## ytiB – Putative carbonic anhydrase YtiB, Bacillus subtilis

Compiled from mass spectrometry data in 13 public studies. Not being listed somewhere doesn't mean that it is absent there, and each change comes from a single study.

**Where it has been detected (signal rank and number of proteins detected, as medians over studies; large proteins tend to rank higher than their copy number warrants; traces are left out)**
- pellicle biofilm  #610 of 2500 (1 study)
- cultured cells  #530 of 1600 (9 studies, middle half 460 to 690)
- spores  #560 of 1500 (2 studies, 470 to 640)
- spores and germinating cells  #620 of 1500 (1 study)

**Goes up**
- 75 g/L surfactin (10 min) vs untreated — Bacillus subtilis strain 168 (KM0) cells grown in mineral salt medium — 1.6-fold (n=3)